# Effect of PRDX6 knockdown on the proteome of irradiated human A549 lung carcinoma cells

A549 lung adenocarcinoma cells were transfected with an siRNA against PRDX6 or a control siRNA, and both were then exposed to 4 Gy of ionizing radiation. PRDX6 is an antioxidant enzyme combining peroxidase and phospholipase A2 activities, which limits lipid peroxidation. The comparison isolates the effect of its loss in cells under radiation stress.

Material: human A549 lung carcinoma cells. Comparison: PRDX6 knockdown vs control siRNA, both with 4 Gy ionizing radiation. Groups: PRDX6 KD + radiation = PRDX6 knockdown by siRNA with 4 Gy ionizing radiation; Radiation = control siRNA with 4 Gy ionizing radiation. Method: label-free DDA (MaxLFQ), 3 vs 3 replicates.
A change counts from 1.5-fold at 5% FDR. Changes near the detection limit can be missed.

Of 2954 proteins compared, 89 were higher and 89 lower in “PRDX6 KD + radiation” than in “Radiation”.

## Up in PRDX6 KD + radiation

| Gene | Accession | Description | Fold | Same direction in | q |
| --- | --- | --- | --- | --- | --- |
| RFC3 | P40938 | Replication factor C subunit 3 | 11x | 3/3 | 0.006 |
| HEXA | P06865 | Beta-hexosaminidase subunit alpha | 5.1x | 2/2 | 0.04 |
| SNX4 | O95219 | Sorting nexin-4 | 4.6x | 3/3 | 0.02 |
| TUBA3C | P0DPH7 | Tubulin alpha-3C chain | 2.9x | 3/3 | 0.003 |
| CYRIB | Q9NUQ9 | CYFIP-related Rac1 interactor B | 2.6x | 3/3 | 0.0004 |
| ATP2C1 | P98194 | Calcium-transporting ATPase type 2C member 1 | 2.5x | 3/3 | 0.01 |
| CES1 | P23141 | Liver carboxylesterase 1 | 2.5x | 3/3 | 0.04 |
| TP53I11 | O14683 | Tumor protein p53-inducible protein 11 | 2.5x | 3/3 | 0.01 |
| GALNT1 | Q10472 | Polypeptide N-acetylgalactosaminyltransferase 1 | 2.4x | 3/3 | 0.03 |
| HLA-C | P10321 | HLA class I histocompatibility antigen, C alpha chain | 2.3x | 3/3 | 0.006 |
| SMC1A | Q14683 | Structural maintenance of chromosomes protein 1A | 2.3x | 3/3 | 0.009 |
| BLMH | Q13867 | Bleomycin hydrolase | 2.2x | 3/3 | 0.04 |
| DDX20 | Q9UHI6 | Probable ATP-dependent RNA helicase DDX20 | 2.2x | 3/3 | 0.002 |
| RBM12B | Q8IXT5 | RNA-binding protein 12B | 2.2x | 2/2 | 0.03 |
| CDH1 | P12830 | Cadherin-1 | 2.1x | 3/3 | 0.005 |
| SLC25A22 | Q9H936 | Mitochondrial glutamate carrier 1 | 2.1x | 3/3 | 0.02 |
| RRP9 | O43818 | U3 small nucleolar RNA-interacting protein 2 | 2.1x | 3/3 | 0.002 |
| GCC2 | Q8IWJ2 | GRIP and coiled-coil domain-containing protein 2 | 2.1x | 3/3 | 0.05 |
| AKAP12 | Q02952 | A-kinase anchor protein 12 | 2x | 3/3 | 0.0007 |
| CTPS2 | Q9NRF8 | CTP synthase 2 | 1.9x | 3/3 | 0.008 |
| GOPC | Q9HD26 | Golgi-associated PDZ and coiled-coil motif-containing protein | 1.9x | 3/3 | 0.002 |
| ALDH3A1 | P30838 | Aldehyde dehydrogenase, dimeric NADP-preferring | 1.9x | 3/3 | 6e-05 |
| CEMIP2 | Q9UHN6 | Cell surface hyaluronidase CEMIP2 | 1.9x | 3/3 | 0.0008 |
| RPL22L1 | Q6P5R6 | Ribosomal protein eL22-like | 1.9x | 3/3 | 0.01 |
| ARMCX3 | Q9UH62 | Armadillo repeat-containing X-linked protein 3 | 1.9x | 3/3 | 0.04 |
| WDR82 | Q6UXN9 | WD repeat-containing protein 82 | 1.9x | 2/2 | 0.01 |
| COL18A1 | P39060 | Collagen alpha-1(XVIII) chain | 1.9x | 3/3 | 0.01 |
| PPP1R8 | Q12972 | Nuclear inhibitor of protein phosphatase 1 | 1.9x | 3/3 | 0.009 |
| NT5E | P21589 | 5'-nucleotidase | 1.8x | 3/3 | 0.01 |
| BCAT2 | O15382 | Branched-chain-amino-acid aminotransferase, mitochondrial | 1.8x | 3/3 | 0.02 |
| CPLX2 | Q6PUV4 | Complexin-2 | 1.8x | 3/3 | 7e-05 |
| LACTB | P83111 | Serine beta-lactamase-like protein LACTB, mitochondrial | 1.8x | 3/3 | 0.003 |
| HDHD2 | Q9H0R4 | Haloacid dehalogenase-like hydrolase domain-containing protein 2 | 1.8x | 2/2 | 0.05 |
| LGALS3BP | Q08380 | Galectin-3-binding protein | 1.8x | 3/3 | 0.01 |
| MACROH2A2 | Q9P0M6 | Core histone macro-H2A.2 | 1.8x | 3/3 | 0.002 |
| CPT1A | P50416 | Carnitine O-palmitoyltransferase 1, liver isoform | 1.8x | 3/3 | 0.0005 |
| DPYSL3 | Q14195 | Dihydropyrimidinase-related protein 3 | 1.7x | 3/3 | 0.003 |
| CIRBP | Q14011 | Cold-inducible RNA-binding protein | 1.7x | 3/3 | 0.02 |
| PGM2L1 | Q6PCE3 | Glucose 1,6-bisphosphate synthase | 1.7x | 3/3 | 0.0004 |
| NR3C1 | P04150 | Glucocorticoid receptor | 1.7x | 3/3 | 0.006 |
| MRPS9 | P82933 | Small ribosomal subunit protein uS9m | 1.7x | 3/3 | 0.02 |
| CPD | O75976 | Carboxypeptidase D | 1.7x | 3/3 | 0.001 |
| CUL3 | Q13618 | Cullin-3 | 1.7x | 3/3 | 0.009 |
| ERMP1 | Q7Z2K6 | Endoplasmic reticulum metallopeptidase 1 | 1.7x | 3/3 | 0.0009 |
| PTRHD1 | Q6GMV3 | Putative peptidyl-tRNA hydrolase PTRHD1 | 1.7x | 3/3 | 0.0004 |
| CLASP1 | Q7Z460 | CLIP-associating protein 1 | 1.7x | 3/3 | 0.008 |
| ASPSCR1 | Q9BZE9 | Tether containing UBX domain for GLUT4 | 1.7x | 3/3 | 0.02 |
| ENO2 | P09104 | Gamma-enolase | 1.7x | 3/3 | 0.001 |
| PDCD4 | Q53EL6 | Programmed cell death protein 4 | 1.7x | 3/3 | 0.01 |
| BANF1 | O75531 | Barrier-to-autointegration factor | 1.6x | 3/3 | 0.0002 |
| PCBP3 | P57721 | Poly(rC)-binding protein 3 | 1.6x | 3/3 | 0.05 |
| PDIA4 | P13667 | Protein disulfide-isomerase A4 | 1.6x | 3/3 | 0.0002 |
| STX12 | Q86Y82 | Syntaxin-12 | 1.6x | 3/3 | 0.01 |
| CALU | O43852 | Calumenin | 1.6x | 3/3 | 0.0002 |
| SLK | Q9H2G2 | STE20-like serine/threonine-protein kinase | 1.6x | 3/3 | 0.002 |
| APOO | Q9BUR5 | MICOS complex subunit MIC26 | 1.6x | 3/3 | 0.03 |
| CRTAP | O75718 | Cartilage-associated protein | 1.6x | 3/3 | 0.02 |
| QDPR | P09417 | Dihydropteridine reductase | 1.6x | 3/3 | 0.02 |
| NCSTN | Q92542 | Nicastrin | 1.6x | 3/3 | 0.003 |
| DDAH1 | O94760 | N(G),N(G)-dimethylarginine dimethylaminohydrolase 1 | 1.6x | 3/3 | 0.03 |
| SLC12A2 | P55011 | Solute carrier family 12 member 2 | 1.6x | 3/3 | 0.002 |
| TXNDC12 | O95881 | Thioredoxin domain-containing protein 12 | 1.6x | 3/3 | 0.003 |
| LRRC40 | Q9H9A6 | Leucine-rich repeat-containing protein 40 | 1.6x | 3/3 | 0.01 |
| C11orf54 | Q9H0W9 | Ester hydrolase C11orf54 | 1.6x | 3/3 | 0.006 |
| SPART | Q8N0X7 | Spartin | 1.6x | 3/3 | 0.02 |
| NKRF | O15226 | NF-kappa-B-repressing factor | 1.6x | 3/3 | 0.03 |
| BICC1 | Q9H694 | Protein bicaudal C homolog 1 | 1.6x | 3/3 | 0.02 |
| MSMO1 | Q15800 | Methylsterol monooxygenase 1 | 1.5x | 2/2 | 0.03 |
| GOLGA4 | Q13439 | Golgin subfamily A member 4 | 1.5x | 3/3 | 0.004 |
| LSM2 | Q9Y333 | U6 snRNA-associated Sm-like protein LSm2 | 1.5x | 3/3 | 0.02 |
| UTP15 | Q8TED0 | U3 small nucleolar RNA-associated protein 15 homolog | 1.5x | 3/3 | 0.04 |
| NUDT9 | Q9BW91 | ADP-ribose pyrophosphatase, mitochondrial | 1.5x | 3/3 | 0.04 |
| MRPL19 | P49406 | Large ribosomal subunit protein bL19m | 1.5x | 3/3 | 0.003 |
| HTATSF1 | O43719 | 17S U2 SnRNP complex component HTATSF1 | 1.5x | 3/3 | 0.005 |
| PDCD6 | O75340 | Programmed cell death protein 6 | 1.5x | 3/3 | 0.0005 |
| HKDC1 | Q2TB90 | Hexokinase HKDC1 | 1.5x | 3/3 | 0.004 |
| SEC11A | P67812 | Signal peptidase complex catalytic subunit SEC11A | 1.5x | 3/3 | 0.0007 |
| LYPLA2 | O95372 | Acyl-protein thioesterase 2 | 1.5x | 3/3 | 0.002 |
| MTPAP | Q9NVV4 | Poly(A) RNA polymerase, mitochondrial | 1.5x | 3/3 | 0.02 |

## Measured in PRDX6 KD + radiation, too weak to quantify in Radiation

| Gene | Accession | Protein | Replicates detected |
| --- | --- | --- | --- |
| RDH10 | Q8IZV5 | Retinol dehydrogenase 10 | 3/3 |
| NOP53 | Q9NZM5 | Ribosome biogenesis protein NOP53 | 3/3 |
| GEMIN6 | Q8WXD5 | Gem-associated protein 6 | 3/3 |
| SLC2A3 | P11169 | Solute carrier family 2, facilitated glucose transporter member 3 | 3/3 |
| RNASEH2A | O75792 | Ribonuclease H2 subunit A | 3/3 |
| HERC2 | O95714 | E3 ubiquitin-protein ligase HERC2 | 3/3 |
| PTPN1 | P18031 | Tyrosine-protein phosphatase non-receptor type 1 | 3/3 |
| ENSA | O43768 | Alpha-endosulfine | 3/3 |
| SNF8 | Q96H20 | Vacuolar-sorting protein SNF8 | 3/3 |
| RP2 | O75695 | Protein XRP2 | 3/3 |

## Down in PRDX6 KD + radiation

| Symbol | Accession | Name | Fold | Same direction in | q |
| --- | --- | --- | --- | --- | --- |
| PRDX6 | P30041 | Peroxiredoxin-6 | 5.7x | 3/3 | 3e-07 |
| PTPN12 | Q05209 | Tyrosine-protein phosphatase non-receptor type 12 | 3.4x | 3/3 | 0.01 |
| ARHGEF7 | Q14155 | Rho guanine nucleotide exchange factor 7 | 2.8x | 2/2 | 0.02 |
| PPP6R3 | Q5H9R7 | Serine/threonine-protein phosphatase 6 regulatory subunit 3 | 2.7x | 3/3 | 0.0008 |
| CLIP1 | P30622 | CAP-Gly domain-containing linker protein 1 | 2.6x | 2/2 | 0.0007 |
| KIF13B | Q9NQT8 | Kinesin-like protein KIF13B | 2.5x | 2/2 | 0.01 |
| BPNT2 | Q9NX62 | Golgi-resident adenosine 3',5'-bisphosphate 3'-phosphatase | 2.4x | 2/2 | 0.002 |
| RAB5A | P20339 | Ras-related protein Rab-5A | 2.4x | 2/2 | 0.007 |
| DDB2 | Q92466 | DNA damage-binding protein 2 | 2.3x | 2/2 | 0.009 |
| ARFGAP2 | Q8N6H7 | ADP-ribosylation factor GTPase-activating protein 2 | 2.3x | 3/3 | 0.04 |
| NUP43 | Q8NFH3 | Nucleoporin Nup43 | 2.3x | 2/2 | 0.02 |
| RRM1 | P23921 | Ribonucleoside-diphosphate reductase large subunit | 2.3x | 3/3 | 0.0001 |
| TGOLN2 | O43493 | Trans-Golgi network integral membrane protein 2 | 2.3x | 3/3 | 0.008 |
| POLD3 | Q15054 | DNA polymerase delta subunit 3 | 2.3x | 3/3 | 0.03 |
| LIMCH1 | Q9UPQ0 | LIM and calponin homology domains-containing protein 1 | 2.3x | 2/2 | 0.005 |
| MPST | P25325 | 3-mercaptopyruvate sulfurtransferase | 2.2x | 3/3 | 0.0004 |
| ADI1 | Q9BV57 | Acireductone dioxygenase | 2.2x | 3/3 | 0.02 |
| GRWD1 | Q9BQ67 | Glutamate-rich WD repeat-containing protein 1 | 2.2x | 2/2 | 0.005 |
| FERMT2 | Q96AC1 | Fermitin family homolog 2 | 2.2x | 3/3 | 0.001 |
| ARHGAP1 | Q07960 | Rho GTPase-activating protein 1 | 2.1x | 3/3 | 0.0004 |
| HSPA1L | P34931 | Heat shock 70 kDa protein 1-like | 2.1x | 3/3 | 0.01 |
| FKBP9 | O95302 | Peptidyl-prolyl cis-trans isomerase FKBP9 | 2.1x | 3/3 | 0.0004 |
| NME4 | O00746 | Nucleoside diphosphate kinase, mitochondrial | 2.1x | 3/3 | 0.008 |
| CLIC4 | Q9Y696 | Chloride intracellular channel protein 4 | 2.1x | 3/3 | 0.005 |
| DBT | P11182 | Lipoamide acyltransferase component of branched-chain alpha-keto acid dehydrogenase complex, mitochondrial | 2.1x | 2/2 | 0.03 |
| FAM107B | Q9H098 | Protein FAM107B | 2x | 3/3 | 0.0007 |
| FAM136A | Q96C01 | Protein FAM136A | 2x | 3/3 | 0.001 |
| IK | Q13123 | Protein Red | 2x | 3/3 | 0.03 |
| C8orf33 | Q9H7E9 | UPF0488 protein C8orf33 | 2x | 3/3 | 0.006 |
| TNFRSF1A | P19438 | Tumor necrosis factor receptor superfamily member 1A | 2x | 2/2 | 0.006 |
| PCNA | P12004 | Proliferating cell nuclear antigen | 2x | 3/3 | 6e-05 |
| SRRM2 | Q9UQ35 | Serine/arginine repetitive matrix protein 2 | 1.9x | 3/3 | 0.0002 |
| MYO1E | Q12965 | Unconventional myosin-Ie | 1.9x | 3/3 | 0.0007 |
| SERPINB9 | P50453 | Serpin B9 | 1.9x | 3/3 | 0.001 |
| PYCR1 | P32322 | Pyrroline-5-carboxylate reductase 1, mitochondrial | 1.9x | 3/3 | 0.008 |
| PRNP | P04156 | Major prion protein | 1.9x | 3/3 | 0.001 |
| RPRD1B | Q9NQG5 | Regulation of nuclear pre-mRNA domain-containing protein 1B | 1.9x | 3/3 | 0.003 |
| LARP4 | Q71RC2 | La-related protein 4 | 1.8x | 3/3 | 0.002 |
| CPSF1 | Q10570 | Cleavage and polyadenylation specificity factor subunit 1 | 1.8x | 3/3 | 0.01 |
| CDC27 | P30260 | Cell division cycle protein 27 homolog | 1.8x | 3/3 | 0.04 |
| TRIP6 | Q15654 | Thyroid receptor-interacting protein 6 | 1.8x | 3/3 | 0.02 |
| CSNK2A2 | P19784 | Casein kinase II subunit alpha' | 1.8x | 3/3 | 0.01 |
| LRBA | P50851 | Lipopolysaccharide-responsive and beige-like anchor protein | 1.8x | 2/2 | 0.03 |
| STK26 | Q9P289 | Serine/threonine-protein kinase 26 | 1.8x | 3/3 | 0.02 |
| ARL6IP4 | Q66PJ3 | ADP-ribosylation factor-like protein 6-interacting protein 4 | 1.8x | 3/3 | 0.04 |
| GAMT | Q14353 | Guanidinoacetate N-methyltransferase | 1.8x | 2/2 | 0.04 |
| EXOSC8 | Q96B26 | Exosome complex component RRP43 | 1.8x | 2/2 | 0.02 |
| RAVER1 | Q8IY67 | Ribonucleoprotein PTB-binding 1 | 1.8x | 3/3 | 0.02 |
| PYCR2 | Q96C36 | Pyrroline-5-carboxylate reductase 2 | 1.8x | 3/3 | 0.002 |
| PGP | A6NDG6 | Glycerol-3-phosphate phosphatase | 1.7x | 3/3 | 0.0006 |
| TM9SF2 | Q99805 | Transmembrane 9 superfamily member 2 | 1.7x | 3/3 | 0.004 |
| SENP3 | Q9H4L4 | Sentrin-specific protease 3 | 1.7x | 2/2 | 0.03 |
| PDLIM5 | Q96HC4 | PDZ and LIM domain protein 5 | 1.7x | 3/3 | 0.0001 |
| PMM2 | O15305 | Phosphomannomutase 2 | 1.7x | 3/3 | 0.0004 |
| FDX1 | P10109 | Adrenodoxin, mitochondrial | 1.7x | 2/2 | 0.02 |
| EHD2 | Q9NZN4 | EH domain-containing protein 2 | 1.7x | 3/3 | 0.0001 |
| BCLAF1 | Q9NYF8 | Bcl-2-associated transcription factor 1 | 1.7x | 3/3 | 0.004 |
| PNP | P00491 | Purine nucleoside phosphorylase | 1.7x | 3/3 | 0.0001 |
| SULT1A3 | P0DMM9 | Sulfotransferase 1A3 | 1.7x | 3/3 | 0.04 |
| GEMIN5 | Q8TEQ6 | Gem-associated protein 5 | 1.7x | 3/3 | 0.004 |
| ZC3HAV1L | Q96H79 | Zinc finger CCCH-type antiviral protein 1-like | 1.6x | 2/2 | 0.03 |
| COA4 | Q9NYJ1 | Cytochrome c oxidase assembly factor 4 homolog, mitochondrial | 1.6x | 3/3 | 0.0007 |
| OTUD6B | Q8N6M0 | Deubiquitinase OTUD6B | 1.6x | 2/2 | 0.03 |
| BPNT1 | O95861 | 3'(2'),5'-bisphosphate nucleotidase 1 | 1.6x | 3/3 | 0.01 |
| SUPT4H1 | P63272 | Transcription elongation factor SPT4 | 1.6x | 3/3 | 0.01 |
| POLR2C | P19387 | DNA-directed RNA polymerase II subunit RPB3 | 1.6x | 3/3 | 0.01 |
| PPP1R14A | Q96A00 | Protein phosphatase 1 regulatory subunit 14A | 1.6x | 3/3 | 0.01 |
| NFU1 | Q9UMS0 | NFU1 iron-sulfur cluster scaffold homolog, mitochondrial | 1.6x | 3/3 | 0.03 |
| SDC1 | P18827 | Syndecan-1 | 1.6x | 3/3 | 0.004 |
| RRP1 | P56182 | Ribosomal RNA processing protein 1 homolog A | 1.6x | 3/3 | 0.005 |
| PGM1 | P36871 | Phosphoglucomutase-1 | 1.6x | 3/3 | 0.0007 |
| KLC2 | Q9H0B6 | Kinesin light chain 2 | 1.6x | 3/3 | 0.04 |
| AP3B1 | O00203 | AP-3 complex subunit beta-1 | 1.6x | 3/3 | 0.002 |
| NPM3 | O75607 | Nucleoplasmin-3 | 1.6x | 3/3 | 0.01 |
| CD81 | P60033 | CD81 antigen | 1.6x | 2/2 | 0.01 |
| PRKCA | P17252 | Protein kinase C alpha type | 1.6x | 3/3 | 0.004 |
| NAPG | Q99747 | Gamma-soluble NSF attachment protein | 1.6x | 3/3 | 0.02 |
| EMC2 | Q15006 | ER membrane protein complex subunit 2 | 1.6x | 3/3 | 0.02 |
| HMOX1 | P09601 | Heme oxygenase 1 | 1.6x | 3/3 | 0.0002 |
| DCTN4 | Q9UJW0 | Dynactin subunit 4 | 1.6x | 3/3 | 0.02 |
| GPRC5A | Q8NFJ5 | Retinoic acid-induced protein 3 | 1.5x | 3/3 | 0.007 |
| PLA2G4A | P47712 | Cytosolic phospholipase A2 | 1.5x | 3/3 | 0.004 |
| ERVK3-1 | B3KNS4 | Endogenous retrovirus group K3 member 1 | 1.5x | 3/3 | 0.04 |
| POLR1G | O15446 | DNA-directed RNA polymerase I subunit RPA34 | 1.5x | 2/2 | 0.02 |
| LRRC47 | Q8N1G4 | Leucine-rich repeat-containing protein 47 | 1.5x | 3/3 | 0.0005 |
| TGM2 | P21980 | Protein-glutamine gamma-glutamyltransferase 2 | 1.5x | 3/3 | 0.0003 |
| AP3M1 | Q9Y2T2 | AP-3 complex subunit mu-1 | 1.5x | 3/3 | 0.02 |
| SRRM1 | Q8IYB3 | Serine/arginine repetitive matrix protein 1 | 1.5x | 3/3 | 0.008 |
| SAR1A | Q9NR31 | Small COPII coat GTPase SAR1A | 1.5x | 3/3 | 0.03 |

Peroxiredoxin-6 is reduced 5.7-fold, confirming the knockdown. Several proteins are lower here, including MPST, ARHGAP1, FERMT2, CLIC4, TGOLN2 and PPP6R3. The overall pattern of change is largely present (about 0.8–0.9 of its size) in unirradiated knockdown cells as well, suggesting a knockdown-linked signature, though siRNA off-target effects cannot be ruled out.